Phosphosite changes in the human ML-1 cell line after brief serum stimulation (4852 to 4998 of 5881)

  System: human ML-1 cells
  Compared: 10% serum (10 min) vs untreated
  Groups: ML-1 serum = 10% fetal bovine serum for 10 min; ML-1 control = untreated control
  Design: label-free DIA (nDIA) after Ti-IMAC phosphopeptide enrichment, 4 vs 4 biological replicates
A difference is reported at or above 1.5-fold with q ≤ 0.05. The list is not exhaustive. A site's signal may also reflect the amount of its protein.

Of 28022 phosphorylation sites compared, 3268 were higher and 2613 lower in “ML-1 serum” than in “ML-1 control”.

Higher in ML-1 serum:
gene	residue	accession	description	fold	replicates agreeing
MTUS1	S1255	Q9ULD2	Microtubule-associated tumor suppressor 1	2.1×	4/4
SRGAP1	S1029	Q7Z6B7	SLIT-ROBO Rho GTPase-activating protein 1	2.1×	4/4
LUZP1	S512	Q86V48	Leucine zipper protein 1	2×	4/4
TNIK	S570	Q9UKE5	TRAF2 and NCK-interacting protein kinase	2×	4/4
STARD13	S589	Q9Y3M8	StAR-related lipid transfer protein 13	2×	4/4
RAF1	S642	P04049	RAF proto-oncogene serine/threonine-protein kinase	2×	4/4
ARHGEF5	S1145	Q12774	Rho guanine nucleotide exchange factor 5	2×	4/4
KNL1	S60	Q8NG31	Outer kinetochore KNL1 complex subunit KNL1	2×	4/4
CRACDL	S951	Q6NV74	CRACD-like protein	2×	4/4
LARP1	T376	Q6PKG0	La-related protein 1	2×	4/4
PLEKHA2	S349	Q9HB19	Pleckstrin homology domain-containing family A member 2	2×	4/4
PPFIBP1	S40	Q86W92	Liprin-beta-1	2×	4/4
PHACTR4	S628	Q8IZ21	Phosphatase and actin regulator 4	2×	4/4
TBC1D16	S383	Q8TBP0	TBC1 domain family member 16	2×	4/4
PPP1R13L	S358	Q8WUF5	RelA-associated inhibitor	2×	4/4
TAB2	S582	Q9NYJ8	TGF-beta-activated kinase 1 and MAP3K7-binding protein 2	2×	4/4
WBP11	S181	Q9Y2W2	WW domain-binding protein 11	2×	4/4
MAP2K2	S295	P36507	Dual specificity mitogen-activated protein kinase kinase 2	2×	4/4
ARHGEF5	S1044	Q12774	Rho guanine nucleotide exchange factor 5	2×	4/4
DMXL1	S1896	Q9Y485	DmX-like protein 1	2×	4/4
PRKD1	S401	Q15139	Serine/threonine-protein kinase D1	2×	4/4
ZMYND8	S33	Q9ULU4	MYND-type zinc finger-containing chromatin reader ZMYND8	2×	4/4
TBC1D22B	S58	Q9NU19	TBC1 domain family member 22B	2×	4/4
ESYT3	S591 and/or Y593 and/or T594	A0FGR9	Extended synaptotagmin-3	2×	4/4
KCTD5	S29	Q9NXV2	BTB/POZ domain-containing protein KCTD5	2×	4/4
KIAA1671	S1757	Q9BY89	Uncharacterized protein KIAA1671	2×	4/4
AHNAK	S3672	Q09666	Neuroblast differentiation-associated protein AHNAK	2×	4/4
ZMYND8	T541	Q9ULU4	MYND-type zinc finger-containing chromatin reader ZMYND8	2×	4/4
LIMD1	T69	Q9UGP4	LIM domain-containing protein 1	2×	4/4
NHSL2	S770	Q5HYW2	NHS-like protein 2	2×	4/4
TANC2	S1827	Q9HCD6	Protein TANC2	2×	4/4
SUGP2	S315	Q8IX01	SURP and G-patch domain-containing protein 2	2×	4/4
FGD1	S954	P98174	FYVE, RhoGEF and PH domain-containing protein 1	2×	4/4
CNNM4	S764	Q6P4Q7	Metal transporter CNNM4	2×	4/4
STAT1	S708	P42224	Signal transducer and activator of transcription 1-alpha/beta	2×	4/4
BAIAP2	S446	Q9UQB8	BAR/IMD domain-containing adapter protein 2	2×	4/4
SLC20A1	S335	Q8WUM9	Sodium-dependent phosphate transporter 1	2×	4/4
CIC	S1333	Q96RK0	Protein capicua homolog	2×	4/4
ZFYVE28	S670	Q9HCC9	Lateral signaling target protein 2 homolog	2×	4/4
URI1	S372	O94763	Unconventional prefoldin RPB5 interactor 1	2×	4/4
NCOA6	S1481	Q14686	Nuclear receptor coactivator 6	2×	4/4
SMAP2	S221	Q8WU79	Stromal membrane-associated protein 2	2×	4/4
PRCC	S114	Q92733	Proline-rich protein PRCC	2×	4/4
MICALL2	S649	Q8IY33	MICAL-like protein 2	2×	4/4
TBC1D23	S507	Q9NUY8	TBC1 domain family member 23	2×	4/4
RAI14	S296	Q9P0K7	Ankycorbin	2×	4/4
RIOK3	S8	O14730	Serine/threonine-protein kinase RIO3	2×	4/4
CAST	S499	P20810	Calpastatin	2×	4/4
RAI14	S281	Q9P0K7	Ankycorbin	2×	4/4
TNFAIP2	S637	Q03169	Tumor necrosis factor alpha-induced protein 2	2×	4/4
RHBDF1	T180	Q96CC6	Inactive rhomboid protein 1	2×	4/4
MRE11	S681	P49959	Double-strand break repair protein MRE11	2×	4/4
AHCTF1	S1884	Q8WYP5	Protein ELYS	2×	4/4
SSH1	S897	Q8WYL5	Protein phosphatase Slingshot homolog 1	2×	4/4
HBP1	S380	O60381	HMG box-containing protein 1	2×	4/4
APBA2	S283	Q99767	Amyloid-beta A4 precursor protein-binding family A member 2	2×	4/4
LIMCH1	S875	Q9UPQ0	LIM and calponin homology domains-containing protein 1	2×	4/4
SLC20A2	S422	Q08357	Sodium-dependent phosphate transporter 2	2×	4/4
HSPB1	S15	P04792	Heat shock protein beta-1	2×	4/4
SYMPK	S494	Q92797	Symplekin	2×	4/4
ZFC3H1	S1046	O60293	Zinc finger C3H1 domain-containing protein	2×	4/4
PLEC	S4054	Q15149	Plectin	2×	4/4
EPPK1	T3789	P58107	Epiplakin	2×	4/4
RPRD2	S817	Q5VT52	Regulation of nuclear pre-mRNA domain-containing protein 2	2×	4/4
ARHGAP12	S262	Q8IWW6	Rho GTPase-activating protein 12	2×	4/4
HECTD1	S1384	Q9ULT8	E3 ubiquitin-protein ligase HECTD1	2×	4/4
RAPGEF2	S1176	Q9Y4G8	Rap guanine nucleotide exchange factor 2	2×	4/4
PAPOLG	S684	Q9BWT3	Poly(A) polymerase gamma	2×	4/4
GART	S802	P22102	Trifunctional purine biosynthetic protein adenosine-3	2×	4/4
ACO1	S2	P21399	Cytoplasmic aconitate hydratase	2×	4/4
BRSK1	S399	Q8TDC3	Serine/threonine-protein kinase BRSK1	2×	4/4
GLIS3	S187	Q8NEA6	Zinc finger protein GLIS3	2×	4/4
SIPA1L1	T1573	O43166	Signal-induced proliferation-associated 1-like protein 1	2×	4/4

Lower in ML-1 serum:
gene	residue	protein id	name	fold	replicates agreeing
ARHGAP21	S459	Q5T5U3	Rho GTPase-activating protein 21	1.6×	4/4
MAP1A	S1801	P78559	Microtubule-associated protein 1A	1.6×	4/4
BRSK2	S393	Q8IWQ3	Serine/threonine-protein kinase BRSK2	1.6×	4/4
PDLIM5	T80	Q96HC4	PDZ and LIM domain protein 5	1.6×	4/4
MACROH2A1	T178	O75367	Core histone macro-H2A.1	1.6×	4/4
MAP1A	S1797	P78559	Microtubule-associated protein 1A	1.6×	4/4
CTNND1	S252	O60716	Catenin delta-1	1.6×	4/4
WDFY3	S1940	Q8IZQ1	WD repeat and FYVE domain-containing protein 3	1.6×	4/4
NCKAP5L	S440	Q9HCH0	Nck-associated protein 5-like	1.6×	4/4
NHSL3	S545	Q9P206	NHS-like protein 3	1.6×	4/4
PHLPP2	S1244	Q6ZVD8	PH domain leucine-rich repeat-containing protein phosphatase 2	1.6×	4/4
RBM14	S520	Q96PK6	RNA-binding protein 14	1.6×	4/4
SHROOM2	S413	Q13796	Protein Shroom2	1.6×	4/4
NCL	S563	P19338	Nucleolin	1.6×	4/4
ILDR2	S498	Q71H61	Immunoglobulin-like domain-containing receptor 2	1.6×	4/4
SKI	S383	P12755	Ski oncogene	1.6×	4/4
GPRC5C	S383	Q9NQ84	G-protein coupled receptor family C group 5 member C	1.6×	4/4
ARID1A	S1134	O14497	AT-rich interactive domain-containing protein 1A	1.6×	4/4
PUM2	S136	Q8TB72	Pumilio homolog 2	1.6×	4/4
VIM	S438	P08670	Vimentin	1.6×	4/4
DBNL	T291	Q9UJU6	Drebrin-like protein	1.6×	4/4
SCP2	S4	P22307	Sterol carrier protein 2	1.6×	4/4
DOCK6	T2029	Q96HP0	Dedicator of cytokinesis protein 6	1.6×	4/4
CEP250	S2322	Q9BV73	Centrosome-associated protein CEP250	1.6×	4/4
SBF1	T1118	O95248	Myotubularin-related protein 5	1.6×	4/4
TJP1	S212	Q07157	Tight junction protein 1	1.6×	4/4
MDC1	S998	Q14676	Mediator of DNA damage checkpoint protein 1	1.6×	4/4
SMG7	S897	Q92540	Nonsense-mediated mRNA decay factor SMG7	1.6×	4/4
KLF4	T316	O43474	Krueppel-like factor 4	1.6×	4/4
PXK	S57	Q7Z7A4	PX domain-containing protein kinase-like protein	1.6×	4/4
CLASP1	S1196	Q7Z460	CLIP-associating protein 1	1.6×	4/4
ACAP3	S388	Q96P50	Arf-GAP with coiled-coil, ANK repeat and PH domain-containing protein 3	1.6×	4/4
GPRC5C	S403	Q9NQ84	G-protein coupled receptor family C group 5 member C	1.6×	4/4
AFDN	S216	P55196	Afadin	1.6×	4/4
NRBP1	S14	Q9UHY1	Nuclear receptor-binding protein	1.6×	4/4
NHSL3	S342	Q9P206	NHS-like protein 3	1.6×	4/4
ADGRL2	S1430	O95490	Adhesion G protein-coupled receptor L2	1.6×	4/4
HECTD1	S1567	Q9ULT8	E3 ubiquitin-protein ligase HECTD1	1.6×	4/4
SCRIB	S1309	Q14160	Protein scribble homolog	1.6×	4/4
JMY	S115	Q8N9B5	Junction-mediating and -regulatory protein	1.6×	4/4
PPFIBP2	S387	Q8ND30	Liprin-beta-2	1.6×	4/4
CAMK2G	S419	Q13555	Calcium/calmodulin-dependent protein kinase type II subunit gamma	1.6×	4/4
INPP4A	S487	Q96PE3	Inositol polyphosphate-4-phosphatase type I A	1.6×	4/4
DLG5	S1064	Q8TDM6	Disks large homolog 5	1.6×	4/4
NANOS1	S10	Q8WY41	Nanos homolog 1	1.6×	4/4
PTPN13	S969	Q12923	Tyrosine-protein phosphatase non-receptor type 13	1.6×	4/4
KIF21A	S1212	Q7Z4S6	Kinesin-like protein KIF21A	1.6×	4/4
DPYSL3	S541	Q14195	Dihydropyrimidinase-related protein 3	1.6×	4/4
VIM	S56	P08670	Vimentin	1.6×	4/4
NHSL2	T686	Q5HYW2	NHS-like protein 2	1.6×	4/4
CTNND1	S857	O60716	Catenin delta-1	1.6×	4/4
AHNAK	T5824	Q09666	Neuroblast differentiation-associated protein AHNAK	1.6×	4/4
E2F4	S240	Q16254	Transcription factor E2F4	1.6×	4/4
CSF1	S533	P09603	Macrophage colony-stimulating factor 1	1.6×	4/4
SETD1A	T1185	O15047	Histone-lysine N-methyltransferase SETD1A	1.6×	4/4
MED1	S1463	Q15648	Mediator of RNA polymerase II transcription subunit 1	1.6×	4/4
PRKAR1B	S3	P31321	cAMP-dependent protein kinase type I-beta regulatory subunit	1.6×	4/4
ATG4C	S451	Q96DT6	Cysteine protease ATG4C	1.6×	4/4
TNS1	S1281	Q9HBL0	Tensin-1	1.6×	4/4
UNC13D	S150	Q70J99	Protein unc-13 homolog D	1.6×	4/4
RABL6	S525	Q3YEC7	Rab-like protein 6	1.6×	4/4
MYCBP2	S2920	O75592	E3 ubiquitin-protein ligase MYCBP2	1.6×	4/4
GAPVD1	S908	Q14C86	GTPase-activating protein and VPS9 domain-containing protein 1	1.6×	4/4
ANKS6	S657	Q68DC2	Ankyrin repeat and SAM domain-containing protein 6	1.6×	4/4
RB1	T252	P06400	Retinoblastoma-associated protein	1.6×	4/4
MAP3K4	S431	Q9Y6R4	Mitogen-activated protein kinase kinase kinase 4	1.6×	4/4
TRAF2	T7	Q12933	TNF receptor-associated factor 2	1.6×	4/4
TRPM7	S1301	Q96QT4	Transient receptor potential cation channel subfamily M member 7	1.6×	4/4
ABLIM3	S373	O94929	Actin-binding LIM protein 3	1.6×	4/4
TTC4	S51	O95801	Tetratricopeptide repeat protein 4	1.6×	4/4
AMOTL1	S269	Q8IY63	Angiomotin-like protein 1	1.6×	4/4
KIF26B	S1006	Q2KJY2	Kinesin-like protein KIF26B	1.6×	4/4
ODAD4	S616	Q96NG3	Outer dynein arm-docking complex subunit 4	1.6×	4/4
ODAD4	S624	Q96NG3	Outer dynein arm-docking complex subunit 4	1.6×	4/4